## Mus musculus Rhoc (Rho-related GTP-binding protein RhoC) [Q62159]

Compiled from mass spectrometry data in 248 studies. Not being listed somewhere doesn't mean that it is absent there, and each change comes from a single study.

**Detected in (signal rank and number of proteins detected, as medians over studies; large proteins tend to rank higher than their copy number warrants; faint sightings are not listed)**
* kidney glomerulus — rank 110 of 8800 (1 study)
* spinal cord macrophages — rank 150 of 8400 (1 study)
* subcutaneous adipose tissue — rank 270 of 8700 (1 study)
* visceral adipose tissue — rank 280 of 8700 (1 study)
* lung tumor — rank 270 of 5500 (1 study)
* colon (Mus musculus with Citrobacter rodentium) — rank 280 of 4700 (1 study)
* thoracic aorta — rank 440 of 7900 (1 study)
* C2C12 myotubes — rank 320 of 3700 (4 studies, 220 to 1200)
* cancer-associated fibroblasts — rank 420 of 5500 (1 study)
* neural progenitor cells — rank 360 of 4000 (2 studies, 360 to 370)
* cytotoxic T cells — rank 480 of 6800 (2 studies)
* T cells — rank 400 of 4300 (2 studies, 270 to 520)
* suprachiasmatic nucleus — rank 260 of 1500 (1 study)
* pancreas — rank 570 of 7000 (3 studies, 480 to 690)
* KP-1 cells — rank 460 of 3600 (1 study)
* KPK cells — rank 490 of 3700 (1 study)
* GT1-7 cells — rank 520 of 3700 (1 study)
* TtT/GF cells — rank 380 of 2000 (1 study)
* spinal cord neural stem cells — rank 650 of 5400 (1 study)
* BV-2 cells — rank 440 of 2500 (3 studies, 400 to 800)
* spinal cord stem cell cultures — rank 840 of 7700 (1 study)
* gastrocnemius muscle — rank 590 of 3500 (2 studies, 570 to 600)
* 3T3-L1 adipocytes — rank 540 of 3000 (1 study)
* gonadal white adipocytes — rank 870 of 7600 (1 study)
* NCU10K cells — rank 620 of 3600 (1 study)
* brown adipose tissue — rank 640 of 3600 (4 studies, 530 to 2900)
* renal proximal tubule cells — rank 520 of 2000 (1 study)
* intestine — rank 1200 of 7800 (2 studies, 1100 to 1200)
* cardiac endothelial cells — rank 640 of 2100 (1 study)
* hepatocellular carcinoma tumor — rank 470 of 1100 (1 study)
* C2C12 myoblasts — rank 600 of 1700 (1 study)
* stomach — rank 1300 of 8000 (2 studies, 1000 to 1700)
* Pfa1 embryonic fibroblasts — rank 660 of 1900 (1 study)
* colon — rank 1200 of 6400 (4 studies, 210 to 2500)
* hepatocytes — rank 1300 of 6600 (3 studies, 1300 to 2300)
* epididymal white adipose tissue — rank 1100 of 4800 (3 studies, 740 to 1600)
* RAW264.7 cells — rank 1100 of 4900 (3 studies, 210 to 2300)
* spleen — rank 1500 of 7900 (4 studies, 250 to 2800)
* aorta — rank 1000 of 3200 (2 studies, 780 to 1300)
* cerebrospinal fluid — rank 810 of 1900 (1 study)
* glomerulus — rank 1500 of 6300 (3 studies, 620 to 4300)
* embryonic fibroblasts — rank 1300 of 4500 (18 studies, middle half 790 to 1800)
* iKras PDAC cells — rank 1400 of 5100 (1 study)
* alveolar macrophages — rank 1300 of 4000 (1 study)
* immortalized macrophages — rank 920 of 1900 (1 study)
* small cell lung cancer cells — rank 1600 of 5700 (1 study)
* glomeruli — rank 2100 of 9700 (1 study)
* primary myoblasts — rank 1600 of 6000 (1 study)
* podocytes — rank 1800 of 7400 (1 study)
* bone marrow-derived macrophages — rank 1700 of 6300 (5 studies, 78 to 4800)
* cardiac outflow tract — rank 1700 of 6200 (1 study)
* astrocytes — rank 1800 of 6800 (2 studies, 520 to 3200)
* immortalized bone marrow-derived macrophages — rank 1400 of 3900 (4 studies, 530 to 1800)
* heart left ventricle — rank 1500 of 4200 (3 studies, 780 to 3400)
* right ventricle — rank 1700 of 5000 (2 studies, 460 to 2900)
* sciatic nerve — rank 1800 of 5500 (6 studies, 230 to 2100)
* liver endothelial cells — rank 1500 of 4100 (1 study)
* lung — rank 1500 of 3900 (13 studies, middle half 770 to 1800)
* skeletal muscle — rank 1600 of 4200 (6 studies, 380 to 2600)
* Neuro-2a cells — rank 1900 of 5500 (2 studies, 430 to 3300)
* pulmonary artery smooth muscle cells — rank 1200 of 2200 (1 study)
* skin fibroblasts — rank 1900 of 5400 (1 study)
* kidney — rank 1900 of 5100 (10 studies, middle half 1700 to 2300)
* induced regulatory T cells — rank 1700 of 3800 (1 study)
* MPC3 cells — rank 1400 of 2500 (1 study)
* distal colon — rank 2100 of 6000 (1 study)
* bone marrow — rank 1900 of 4900 (2 studies, 260 to 3600)
* bone marrow-derived dendritic cells (Mus musculus with Murine coronavirus) — rank 1400 of 2600 (1 study)
* brain endothelial cells — rank 1700 of 3700 (4 studies, 890 to 2300)
* liver — rank 2300 of 6400 (17 studies, middle half 1300 to 3100)
* left atrium — rank 2100 of 5500 (1 study)
* left ventricle — rank 2000 of 4900 (3 studies, 600 to 2300)
* heart — rank 1900 of 4300 (12 studies, middle half 1400 to 2400)
* microglia — rank 2400 of 6800 (4 studies, 190 to 3500)
* cecum — rank 1900 of 4200 (1 study)
* cardiomyocytes — rank 2300 of 5800 (2 studies, 2200 to 2400)
* Y1 cells — rank 1800 of 3400 (1 study)
* soleus muscle — rank 1900 of 3900 (2 studies, 1400 to 2400)
* skin — rank 1600 of 2700 (3 studies, 300 to 2900)
* lens fiber cells — rank 1500 of 2400 (1 study)
* bone marrow-derived dendritic cells — rank 1700 of 2900 (2 studies, 1400 to 2000)
* lung fibroblasts — rank 2700 of 7100 (1 study)
* rectus femoris muscle — rank 1700 of 2700 (1 study)
* natural killer cells — rank 2200 of 4600 (2 studies, 2000 to 2400)
* sublingual gland — rank 2100 of 3900 (1 study)
* NIH-3T3 cells — rank 2300 of 4900 (5 studies, 500 to 2700)
* submandibular gland — rank 2100 of 3900 (1 study)
* right atrium — rank 2500 of 5500 (1 study)
* proximal colon — rank 2700 of 5900 (1 study)
* mIMCD-3 cells — rank 2400 of 4700 (1 study)
* neural stem cells — rank 2900 of 6500 (2 studies, 1700 to 4100)
* ileum — rank 2800 of 6100 (1 study)
* dorsal root ganglion — rank 3200 of 7900 (3 studies, 3200 to 3400)
* AML12 cells — rank 2300 of 4100 (1 study)
* macrophages — rank 2700 of 5500 (2 studies, 2400 to 3100)
* pericytes — rank 2600 of 5000 (1 study)
* LM3 cells — rank 2800 of 5800 (1 study)
* Hepa 1-6 cells — rank 3000 of 6100 (2 studies, 1800 to 4200)
* sperm — rank 2400 of 3800 (2 studies, 1800 to 2900)
* IMG microglial cells — rank 3400 of 7700 (2 studies, 2800 to 4100)
* cortical GFP-negative cells — rank 2200 of 3200 (1 study)
* LLC cells — rank 2900 of 5500 (1 study)
* B16-F10 cells — rank 3400 of 7400 (1 study)
* nucleus accumbens — rank 3100 of 5400 (1 study)
* hippocampal graft (Homo sapiens with Mus musculus) — rank 3700 of 7600 (1 study)
* cortical cultures (Mus musculus with Human alphaherpesvirus 1) — rank 2700 of 4100 (1 study)
* tenocytes — rank 3400 of 6200 (1 study)
* brain — rank 3400 of 6000 (7 studies, 600 to 5600)
* retina — rank 2900 of 4500 (5 studies, 390 to 4200)
* hippocampus — rank 3900 of 7300 (3 studies, 3700 to 5000)
* diaphragm — rank 3700 of 6100 (1 study)
* hippocampal neurons — rank 4300 of 8000 (1 study)
* pancreatic islets — rank 4600 of 8500 (2 studies, 3300 to 5800)
* preosteoclasts — rank 3700 of 5600 (1 study)
* B16 cells — rank 3800 of 5600 (1 study)
* fibroblasts — rank 4100 of 6400 (2 studies, 2800 to 5400)
* colon epithelium (Mus musculus with Citrobacter rodentium) — rank 4200 of 6300 (1 study)
* E0771 cells — rank 4100 of 6000 (1 study)
* posterior presomitic mesoderm — rank 4600 of 7400 (1 study)
* anterior presomitic mesoderm — rank 4700 of 7500 (1 study)
* somites — rank 4700 of 7500 (1 study)
* cerebral cortex — rank 4600 of 6800 (1 study)

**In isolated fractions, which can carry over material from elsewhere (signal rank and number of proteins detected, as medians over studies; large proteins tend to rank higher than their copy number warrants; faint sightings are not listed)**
* bone marrow, membranes — rank 200 of 8900 (1 study)
* tail tendon, soluble fraction — rank 180 of 2600 (1 study)
* E0771 LM2 cells, plasma membrane — rank 220 of 3300 (1 study)
* embryonic fibroblasts, cytoplasm — rank 170 of 2000 (1 study)
* cultured cancer cell lines, extracellular vesicles — rank 140 of 1400 (1 study)
* striatum, synaptosomes — rank 340 of 7800 (1 study)
* 4T1 cells, microvesicles — rank 99 of 460 (1 study)
* 4T1 cells, extracellular vesicles — rank 170 of 1100 (1 study)
* iKras PDAC cells, OOPS organic phase — rank 300 of 2800 (1 study)
* Melan-A cells, extracellular vesicles — rank 160 of 830 (1 study)
* GT1-7 cells, light organelle pellet — rank 490 of 3500 (1 study)
* heart left ventricle, soluble fraction — rank 640 of 5500 (1 study)
* embryonic fibroblasts, membranes — rank 570 of 3700 (1 study)
* GT1-7 cells, mitochondria — rank 560 of 3400 (1 study)
* brain microvessels, microvascular fragments — rank 1200 of 9100 (1 study)
* gastrocnemius muscle, soluble fraction — rank 1100 of 4300 (1 study)
* gonadal white adipocytes, culture medium — rank 1700 of 6900 (1 study)
* embryonic stem cells, chromatin — rank 2000 of 7900 (1 study)

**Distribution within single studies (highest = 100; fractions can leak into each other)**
* kidney 100, brain 23, liver 20
* sciatic nerve 100, dorsal root ganglion 46, dorsal spinal cord 26, paw skin 21
* cerebellum 100, olfactory bulb 98, tectum 62, septum 54, down to striatum 38
* fractions of 4T1 cells: large extracellular vesicles 100, small extracellular vesicles 83, blebbisomes 54, 2800 g pellet 48, down to motile vesicles 23

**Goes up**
* C. rodentium-attached vs non-attached cells, wild-type infection at 6 dpi [EpCAM+ colonic epithelial cells sorted from distal colon of C57BL/6 mice]: 2.1x (n=3)
* C. rodentium-attached vs non-attached cells, CRM12 infection at 6 dpi [EpCAM+ colonic epithelial cells sorted from distal colon of C57BL/6 mice]: 1.5x (n=3)
* lysolecithin lesion at 7 dpi vs no injection [corpus callosum of mice]: 1.7x (n=4)
* RDEB vs wild type, 3-4 weeks old [forepaws of mice]: quantified only in RDEB 4 wk (n=3)
* heterozygous Chchd10 mutant knock-in vs wild type [heart tissue of mice]: 1.5x (n=4)
* LPS (24 h) vs untreated, in wild type cells [immortalized adult-derived mouse microglial (IMG) cells]: 2.5x (n=3)
* LPS (24 h) vs untreated, in Kdm5b knockout cells [immortalized adult-derived mouse microglial (IMG) cells]: 3.5x (n=3)
* CCl4 vs olive oil control [liver of male C57BL/6 mice]: 1.8x (n=3)
* MYC-driven hepatocellular carcinoma (MYC on) vs normal liver (MYC off) [liver of LAP-tTA/tetO-MYC mice]: 1.9x (n=9)
* hepatocyte Tsc1 knockout with RagA GTP vs wild type [livers of adult female mice after 24 h fasting]: 2.2x (n=4)
* advanced NASH (fibrotic) vs normal [liver of mice]: 3.1x (n=8)
* 450 mOsm/l medium vs 350 mOsm/l control, both at 37 °C [quiescent primary lung fibroblasts from mice, grown to confluence in culture]: 1.3x (n=2)
* Neisseria OMVs (50 µg/mL, 24 h) vs PBS [mouse macrophages in culture]: 2.4x (n=3)
* APP NL-G-F knock-in vs wild type, 12 months old [CD11b-positive microglia isolated from cerebrum of mice]: 1.9x (n=3)
* valinomycin with oleic acid vs valinomycin alone [mouse NIH-3T3 fibroblasts]: 2.5x (n=3)
* treated vs untreated [proximal colon of mice]: 1.7x (n=8)
* IFN-γ and LPS (24 h) vs untreated [mouse RAW264.7 macrophage cell line]: 2.6x (n=3, technical repeats)

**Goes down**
* AICAR (0.5 mM, 6 h) vs untreated [conditioned serum-free medium of differentiated C2C12 myotubes]: 2.2x (n=5)
* insulin (10 nM, 6 h) vs untreated [conditioned serum-free medium of differentiated C2C12 myotubes]: 3x (n=5)
* FOXK1 overexpression vs empty vector, non-stimulated [primary CD4+ T cells from mice transduced with a Foxk1 vector vs primary CD4+ T cells from mice transduced with an empty vector]: 1.6x (n=4)
* wild-type C. rodentium-attached cells (6 dpi) vs uninfected [EpCAM+ colonic epithelial cells sorted from distal colon of C57BL/6 mice]: 1.8x (n=3)
* CRM12 C. rodentium-attached cells (6 dpi) vs uninfected [EpCAM+ colonic epithelial cells sorted from distal colon of C57BL/6 mice]: 1.7x (n=3)
* oxaliplatin (50 uM, 48 h) vs vehicle [cultured dorsal root ganglion explants of adult wild-type mice]: 1.5x (n=4)
* CCDC134 knockout vs control sgRen [Hoxb8-immortalized myeloid progenitors from C57BL/6 mice differentiated into macrophages in culture]: 1.5x (n=4)
* Kdm5b knockout pool vs wild type, both untreated [immortalized adult-derived mouse microglial (IMG) cells]: 1.8x (n=3)
* Kdm5b knockout pool vs wild type, both with 50 mM ethanol for 24 h [immortalized adult-derived mouse microglial (IMG) cells]: 1.9x (n=3)
* NPLC0393 vs no NPLC0393, both with CCl4 [liver of male C57BL/6 mice]: 2.6x (n=3)
* 4 weeks vs 1 week of age [liver of C57BL/6J mice]: 3.3x (n=10)
* lanifibranor (30 mg/kg, 21 days) vs vehicle [liver of female Lal-/- (lysosomal acid lipase-deficient) mice]: 1.8x (n=4)
* valinomycin vs vehicle [mouse NIH-3T3 fibroblasts]: 1.6x (n=3)

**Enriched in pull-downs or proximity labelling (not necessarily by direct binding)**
* TurboID-expressing cells vs untransduced cells, both with biotin and PBS [streptavidin pull-downs of biotinylated proteins from BV-2 mouse microglia expressing TurboID alone vs streptavidin pull-downs of biotinylated proteins from untransduced BV-2 mouse microglia]: 2.6x (n=3)
* TurboID pull-down vs general negative control [TurboID streptavidin pull-downs from mouse embryonic fibroblast cells]: 6.6x (n=5)

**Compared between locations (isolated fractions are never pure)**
* MoVes vs small EVs [extracellular vesicles from mouse 4T1 breast cancer cells]: 3.1x lower (n=3)
* MoVes vs large EVs [extracellular vesicles from mouse 4T1 breast cancer cells]: 4.5x lower (n=3)
* isolated brain endothelial cells vs full brain tissue [Mus musculus]: 2.9x higher (n=4)
* cerebellum vs frontal cortex [Mus musculus]: 1.8x higher (n=8)
* cTECs vs mTECs [Mus musculus]: 1.7x lower (n=3)
* dorsal spinal cord vs dorsal root ganglia [Mus musculus]: 1.8x lower (n=6)
* kidney vs brain [Mus musculus]: 4.4x higher (n=2)
* kidney vs liver, ZT4 [Mus musculus nuclear extract]: 4x higher (n=3)
* kidney vs liver, ZT7 [Mus musculus nuclear extract]: 4.1x higher (n=3)
* lung vs kidney [Mus musculus]: quantified only in lung (n=3)
* lung vs liver, ZT7 [Mus musculus nuclear extract]: 4x higher (n=3)
* lung vs liver, ZT10 [Mus musculus nuclear extract]: 3.4x higher (n=3)